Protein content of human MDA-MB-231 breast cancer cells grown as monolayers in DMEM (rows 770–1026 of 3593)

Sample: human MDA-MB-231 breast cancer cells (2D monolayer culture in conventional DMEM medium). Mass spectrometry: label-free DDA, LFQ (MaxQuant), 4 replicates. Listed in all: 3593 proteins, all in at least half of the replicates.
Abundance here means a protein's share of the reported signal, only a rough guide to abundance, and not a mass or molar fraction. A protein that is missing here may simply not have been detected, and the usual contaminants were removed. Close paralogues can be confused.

770. PGRMC2 Membrane-associated progesterone receptor component 2	180 ppm
771. PGLS 6-phosphogluconolactonase	180 ppm
772. SLC1A5 Neutral amino acid transporter B(0)	180 ppm
773. HPRT1 Hypoxanthine-guanine phosphoribosyltransferase	180 ppm
774. KIF5B Kinesin-1 heavy chain	180 ppm
775. HARS1 Histidine--tRNA ligase, cytoplasmic	180 ppm
776. IDH3A Isocitrate dehydrogenase [NAD] subunit alpha, mitochondrial	180 ppm
777. PRDX4 Peroxiredoxin-4	180 ppm
778. TXLNG Gamma-taxilin	180 ppm
779. GLS Glutaminase kidney isoform, mitochondrial	180 ppm
780. PSMB2 Proteasome subunit beta type-2	180 ppm
781. RALY RNA-binding protein Raly	180 ppm
782. PDHB Pyruvate dehydrogenase E1 component subunit beta, mitochondrial	180 ppm
783. PCYOX1 Prenylcysteine oxidase 1	180 ppm
784. PAFAH1B3 Platelet-activating factor acetylhydrolase IB subunit alpha1	180 ppm
785. RO60 RNA-binding protein RO60	180 ppm
786. CPOX Oxygen-dependent coproporphyrinogen-III oxidase, mitochondrial	180 ppm
787. UGDH UDP-glucose 6-dehydrogenase	180 ppm
788. RUVBL1 RuvB-like 1	180 ppm
789. EIF3E Eukaryotic translation initiation factor 3 subunit E	180 ppm
790. TMEM14C Transmembrane protein 14C	180 ppm
791. EIF4A3 Eukaryotic initiation factor 4A-III	180 ppm
792. DEK Protein DEK	180 ppm
793. CDA Cytidine deaminase	180 ppm
794. BLVRA Biliverdin reductase A	180 ppm
795. STAM Signal transducing adapter molecule 1	180 ppm
796. S100A2 Protein S100-A2	170 ppm
797. PSMD5 26S proteasome non-ATPase regulatory subunit 5	170 ppm
798. USP14 Ubiquitin carboxyl-terminal hydrolase 14	170 ppm
799. PSMC5 26S proteasome regulatory subunit 8	170 ppm
800. SNRPA U1 small nuclear ribonucleoprotein A	170 ppm
801. BZW1 eIF5-mimic protein 2	170 ppm
802. EIF3L Eukaryotic translation initiation factor 3 subunit L	170 ppm
803. CPNE3 Copine-3	170 ppm
804. MSMO1 Methylsterol monooxygenase 1	170 ppm
805. EIF3C/EIF3CL Eukaryotic translation initiation factor 3 subunit C	170 ppm
806. TAX1BP3 Tax1-binding protein 3	170 ppm
807. ADRM1 Proteasomal ubiquitin receptor ADRM1	170 ppm
808. NUDC Nuclear migration protein nudC	170 ppm
809. GNG12 Guanine nucleotide-binding protein G(I)/G(S)/G(O) subunit gamma-12	170 ppm
810. REEP5 Receptor expression-enhancing protein 5	170 ppm
811. PSMB5 Proteasome subunit beta type-5	170 ppm
812. DDAH1 N(G),N(G)-dimethylarginine dimethylaminohydrolase 1	170 ppm
813. ADK Adenosine kinase	170 ppm
814. RPA1 Replication protein A 70 kDa DNA-binding subunit	170 ppm
815. RUVBL2 RuvB-like 2	170 ppm
816. CTSA Lysosomal protective protein	170 ppm
817. TOMM40 Mitochondrial import receptor subunit TOM40 homolog	170 ppm
818. HMGCL Hydroxymethylglutaryl-CoA lyase, mitochondrial	170 ppm
819. LSS Lanosterol synthase	170 ppm
820. MBOAT7 Membrane-bound acylglycerophosphatidylinositol O-acyltransferase MBOAT7	170 ppm
821. UBE2V1 Ubiquitin-conjugating enzyme E2 variant 1	170 ppm
822. MAP2K2 Dual specificity mitogen-activated protein kinase kinase 2	170 ppm
823. TECR Very-long-chain enoyl-CoA reductase	170 ppm
824. CST1 Cystatin-SN	170 ppm
825. CAPRIN1 Caprin-1	170 ppm
826. IFI16 Gamma-interferon-inducible protein 16	170 ppm
827. CAMK2D Calcium/calmodulin-dependent protein kinase type II subunit delta	170 ppm
828. DDX21 Nucleolar RNA helicase 2	170 ppm
829. FKBP3 Peptidyl-prolyl cis-trans isomerase FKBP3	170 ppm
830. NUDT5 ADP-sugar pyrophosphatase	170 ppm
831. EIF3F Eukaryotic translation initiation factor 3 subunit F	170 ppm
832. EIF3M Eukaryotic translation initiation factor 3 subunit M	170 ppm
833. TMEM109 Voltage-gated monoatomic cation channel TMEM109	170 ppm
834. ARMC6 Armadillo repeat-containing protein 6	170 ppm
835. ETF1 Eukaryotic peptide chain release factor subunit 1	160 ppm
836. PPP1CB Serine/threonine-protein phosphatase PP1-beta catalytic subunit	160 ppm
837. ASPH Aspartyl/asparaginyl beta-hydroxylase	160 ppm
838. AHNAK2 Protein AHNAK2	160 ppm
839. PRMT5 Protein arginine N-methyltransferase 5	160 ppm
840. MRPL3 Large ribosomal subunit protein uL3m	160 ppm
841. TRIM25 E3 ubiquitin/ISG15 ligase TRIM25	160 ppm
842. PSMD7 26S proteasome non-ATPase regulatory subunit 7	160 ppm
843. API5 Apoptosis inhibitor 5	160 ppm
844. NMT1 Glycylpeptide N-tetradecanoyltransferase 1	160 ppm
845. HEBP1 Heme-binding protein 1	160 ppm
846. UQCRC2 Cytochrome b-c1 complex subunit 2, mitochondrial	160 ppm
847. ACO2 Aconitate hydratase, mitochondrial	160 ppm
848. TSPO Translocator protein	160 ppm
849. PSMD6 26S proteasome non-ATPase regulatory subunit 6	160 ppm
850. PTPN1 Tyrosine-protein phosphatase non-receptor type 1	160 ppm
851. LARS1 Leucine--tRNA ligase, cytoplasmic	160 ppm
852. NUCKS1 Nuclear ubiquitous casein and cyclin-dependent kinase substrate 1	160 ppm
853. PAPSS2 Bifunctional 3'-phosphoadenosine 5'-phosphosulfate synthase 2	160 ppm
854. PSMD4 26S proteasome non-ATPase regulatory subunit 4	160 ppm
855. ARL8B ADP-ribosylation factor-like protein 8B	160 ppm
856. NAPA Alpha-soluble NSF attachment protein	160 ppm
857. SEPTIN11 Septin-11	160 ppm
858. AP2M1 AP-2 complex subunit mu	160 ppm
859. LSM2 U6 snRNA-associated Sm-like protein LSm2	160 ppm
860. SPANXC/SPANXD Sperm protein associated with the nucleus on the X chromosome C	160 ppm
861. PYGL Glycogen phosphorylase, liver form	160 ppm
862. JUN Transcription factor Jun	160 ppm
863. MMS19 MMS19 nucleotide excision repair protein homolog	160 ppm
864. EIF3K Eukaryotic translation initiation factor 3 subunit K	160 ppm
865. APRT Adenine phosphoribosyltransferase	160 ppm
866. MRTO4 mRNA turnover protein 4 homolog	160 ppm
867. FAM114A1 Protein NOXP20	160 ppm
868. INF2 Inverted formin-2	160 ppm
869. DDAH2 Putative hydrolase DDAH2	150 ppm
870. PTGR1 Prostaglandin reductase 1	150 ppm
871. XPNPEP1 Xaa-Pro aminopeptidase 1	150 ppm
872. PDXK Pyridoxal kinase	150 ppm
873. TBCA Tubulin-specific chaperone A	150 ppm
874. TMOD3 Tropomodulin-3	150 ppm
875. PSME3 Proteasome activator complex subunit 3	150 ppm
876. EIF3G Eukaryotic translation initiation factor 3 subunit G	150 ppm
877. NOP56 Nucleolar protein 56	150 ppm
878. DNM2 Dynamin-2	150 ppm
879. CSNK2B Casein kinase II subunit beta	150 ppm
880. RAB5A Ras-related protein Rab-5A	150 ppm
881. ENOPH1 Enolase-phosphatase E1	150 ppm
882. DDX1 ATP-dependent RNA helicase DDX1	150 ppm
883. LONP1 Lon protease homolog, mitochondrial	150 ppm
884. SEC22B Vesicle-trafficking protein SEC22b	150 ppm
885. RBBP4 Histone-binding protein RBBP4	150 ppm
886. OCIAD2 OCIA domain-containing protein 2	150 ppm
887. FERMT2 Fermitin family homolog 2	150 ppm
888. DYNC1LI1 Cytoplasmic dynein 1 light intermediate chain 1	150 ppm
889. PRPS1 Ribose-phosphate pyrophosphokinase 1	150 ppm
890. ARCN1 Coatomer subunit delta	150 ppm
891. COPZ1 Coatomer subunit zeta-1	150 ppm
892. ST13/ST13P5/ST13P4 Hsc70-interacting protein	150 ppm
893. ERP44 Endoplasmic reticulum resident protein 44	150 ppm
894. TAF15 TATA-binding protein-associated factor 2N	150 ppm
895. UNC13D Protein unc-13 homolog D	150 ppm
896. OGDH 2-oxoglutarate dehydrogenase complex component E1	150 ppm
897. UQCRH Cytochrome b-c1 complex subunit 6, mitochondrial	150 ppm
898. MARS1 Methionine--tRNA ligase, cytoplasmic	150 ppm
899. PRKAR2A cAMP-dependent protein kinase type II-alpha regulatory subunit	150 ppm
900. GRHPR Glyoxylate reductase/hydroxypyruvate reductase	150 ppm
901. GSS Glutathione synthetase	150 ppm
902. EIF5 Eukaryotic translation initiation factor 5	150 ppm
903. CST3 Cystatin-C	150 ppm
904. MRPS9 Small ribosomal subunit protein uS9m	150 ppm
905. ATP6V1A V-type proton ATPase catalytic subunit A	150 ppm
906. NCKAP1 Nck-associated protein 1	150 ppm
907. ELOC Elongin-C	150 ppm
908. PXN Paxillin	150 ppm
909. DCTN1 Dynactin subunit 1	150 ppm
910. SRI Sorcin	150 ppm
911. PRKAR1A cAMP-dependent protein kinase type I-alpha regulatory subunit	150 ppm
912. PIP4K2A Phosphatidylinositol 5-phosphate 4-kinase type-2 alpha	150 ppm
913. ATP1B3 Sodium/potassium-transporting ATPase subunit beta-3	150 ppm
914. EIF5B Eukaryotic translation initiation factor 5B	150 ppm
915. NUCB2 Nucleobindin-2	140 ppm
916. DNAJA2 DnaJ homolog subfamily A member 2	140 ppm
917. PSMB8 Proteasome subunit beta type-8	140 ppm
918. GCN1 Stalled ribosome sensor GCN1	140 ppm
919. SRM Spermidine synthase	140 ppm
920. Pura Transcriptional activator protein Pur-alpha	140 ppm
921. GFPT1 Glutamine--fructose-6-phosphate aminotransferase [isomerizing] 1	140 ppm
922. THBS1 Thrombospondin-1	140 ppm
923. IMPA1 Inositol monophosphatase 1	140 ppm
924. DNM1L Dynamin-1-like protein	140 ppm
925. PGRMC1 Membrane-associated progesterone receptor component 1	140 ppm
926. AARS1 Alanine--tRNA ligase, cytoplasmic	140 ppm
927. GSTK1 Glutathione S-transferase kappa 1	140 ppm
928. EIF1AX/EIF1AY Eukaryotic translation initiation factor 1A, X-chromosomal	140 ppm
929. GNAS Guanine nucleotide-binding protein G(s) subunit alpha isoforms short	140 ppm
930. EFTUD2 116 kDa U5 small nuclear ribonucleoprotein component	140 ppm
931. RAB2A Ras-related protein Rab-2A	140 ppm
932. PPP1R14B Protein phosphatase 1 regulatory subunit 14B	140 ppm
933. TMEM43 Transmembrane protein 43	140 ppm
934. RAB11FIP1 Rab11 family-interacting protein 1	140 ppm
935. OTUB1 Ubiquitin thioesterase OTUB1	140 ppm
936. VASP Vasodilator-stimulated phosphoprotein	140 ppm
937. RDX Radixin	140 ppm
938. RAB5B Ras-related protein Rab-5B	140 ppm
939. ITGB4 Integrin beta-4	140 ppm
940. SAMHD1 Deoxynucleoside triphosphate triphosphohydrolase SAMHD1	140 ppm
941. STRAP Serine-threonine kinase receptor-associated protein	140 ppm
942. KPNA6 Importin subunit alpha-7	140 ppm
943. SRP68 Signal recognition particle subunit SRP68	140 ppm
944. ACADVL Very long-chain specific acyl-CoA dehydrogenase, mitochondrial	140 ppm
945. CUL2 Cullin-2	140 ppm
946. CTNNA1 Catenin alpha-1	140 ppm
947. Fkbp2 Peptidyl-prolyl cis-trans isomerase FKBP2	140 ppm
948. LMAN2 Vesicular integral-membrane protein VIP36	140 ppm
949. NRP1 Neuropilin-1	140 ppm
950. CIRBP Cold-inducible RNA-binding protein	140 ppm
951. EPHA2 Ephrin type-A receptor 2	140 ppm
952. G3BP2 Ras GTPase-activating protein-binding protein 2	140 ppm
953. DYNC1I2 Cytoplasmic dynein 1 intermediate chain 2	140 ppm
954. SYPL1 Synaptophysin-like protein 1	140 ppm
955. NAGK N-acetyl-D-glucosamine kinase	140 ppm
956. AIMP2 Aminoacyl tRNA synthase complex-interacting multifunctional protein 2	140 ppm
957. SDHB Succinate dehydrogenase [ubiquinone] iron-sulfur subunit, mitochondrial	140 ppm
958. PPP1R18 Phostensin	140 ppm
959. RSU1 Ras suppressor protein 1	140 ppm
960. NUP62 Nuclear pore glycoprotein p62	140 ppm
961. FADS2 Acyl-CoA 6-desaturase	140 ppm
962. NARS1 Asparagine--tRNA ligase, cytoplasmic	140 ppm
963. COX5A Cytochrome c oxidase subunit 5A, mitochondrial	140 ppm
964. DSG2 Desmoglein-2	140 ppm
965. IFT25 Intraflagellar transport protein 25 homolog	140 ppm
966. SNRPF Small nuclear ribonucleoprotein F	140 ppm
967. RPL29 Large ribosomal subunit protein eL29	140 ppm
968. RPA3 Replication protein A 14 kDa subunit	140 ppm
969. ZYX Zyxin	140 ppm
970. ANXA11 Annexin A11	140 ppm
971. TBCB Tubulin-folding cofactor B	140 ppm
972. COX4I1 Cytochrome c oxidase subunit 4 isoform 1, mitochondrial	140 ppm
973. IPO9 Importin-9	140 ppm
974. IARS1 Isoleucine--tRNA ligase, cytoplasmic	130 ppm
975. TES Testin	130 ppm
976. CFL2 Cofilin-2	130 ppm
977. PDAP1 28 kDa heat- and acid-stable phosphoprotein	130 ppm
978. CISD2 CDGSH iron-sulfur domain-containing protein 2	130 ppm
979. KTN1 Kinectin	130 ppm
980. ARL1 ADP-ribosylation factor-like protein 1	130 ppm
981. VBP1 Prefoldin subunit 3	130 ppm
982. NASP Nuclear autoantigenic sperm protein	130 ppm
983. PAK2 Serine/threonine-protein kinase PAK 2	130 ppm
984. DPP3 Dipeptidyl peptidase 3	130 ppm
985. GLOD4 Glyoxalase domain-containing protein 4	130 ppm
986. HUWE1 E3 ubiquitin-protein ligase HUWE1	130 ppm
987. UBA6 Ubiquitin-like modifier-activating enzyme 6	130 ppm
988. KPNA4 Importin subunit alpha-3	130 ppm
989. VPS29 Vacuolar protein sorting-associated protein 29	130 ppm
990. MARCKSL1 MARCKS-related protein	130 ppm
991. AGPS Alkyldihydroxyacetonephosphate synthase, peroxisomal	130 ppm
992. RPL38 Large ribosomal subunit protein eL38	130 ppm
993. QARS1 Glutamine--tRNA ligase	130 ppm
994. AP3D1 AP-3 complex subunit delta-1	130 ppm
995. DLST Dihydrolipoyllysine-residue succinyltransferase component of 2-oxoglutarate dehydrogenase complex, mitochondrial	130 ppm
996. HMGCS1 Hydroxymethylglutaryl-CoA synthase, cytoplasmic	130 ppm
997. FDFT1 Squalene synthase	130 ppm
998. TIMP3 Metalloproteinase inhibitor 3	130 ppm
999. ELAVL1 ELAV-like protein 1	130 ppm
1000. ALCAM CD166 antigen	130 ppm
1001. PDCD5 Programmed cell death protein 5	130 ppm
1002. DNAJB1 DnaJ homolog subfamily B member 1	130 ppm
1003. ADSL Adenylosuccinate lyase	130 ppm
1004. DERL1 Derlin-1	130 ppm, detected in 3 of 4
1005. ECH1 Delta(3,5)-Delta(2,4)-dienoyl-CoA isomerase, mitochondrial	130 ppm
1006. CHORDC1 Cysteine and histidine-rich domain-containing protein 1	130 ppm
1007. NUP93 Nuclear pore complex protein Nup93	130 ppm
1008. SFXN3 Sideroflexin-3	130 ppm
1009. SPCS2 Signal peptidase complex subunit 2	130 ppm
1010. KLC1 Kinesin light chain 1	130 ppm
1011. SQSTM1 Sequestosome-1	130 ppm
1012. CTSZ Cathepsin Z	130 ppm
1013. PPP2R2A Serine/threonine-protein phosphatase 2A 55 kDa regulatory subunit B alpha isoform	130 ppm
1014. PAFAH1B1 Platelet-activating factor acetylhydrolase IB subunit beta	130 ppm
1015. SQOR Sulfide:quinone oxidoreductase, mitochondrial	130 ppm
1016. LDLR Low-density lipoprotein receptor	130 ppm
1017. ACSS2 Acetyl-coenzyme A synthetase, cytoplasmic	130 ppm
1018. COX7A2 Cytochrome c oxidase subunit 7A2, mitochondrial	130 ppm, detected in 3 of 4
1019. GCLC Glutamate--cysteine ligase catalytic subunit	130 ppm
1020. ACTR1B Beta-centractin	130 ppm
1021. PFDN6 Prefoldin subunit 6	130 ppm
1022. PIN1 Peptidyl-prolyl cis-trans isomerase NIMA-interacting 1	130 ppm
1023. GET3 ATPase GET3	130 ppm
1024. CALB2 Calretinin	130 ppm
1025. TOMM70 Mitochondrial import receptor subunit TOM70	130 ppm
1026. FKBP4 Peptidyl-prolyl cis-trans isomerase FKBP4	130 ppm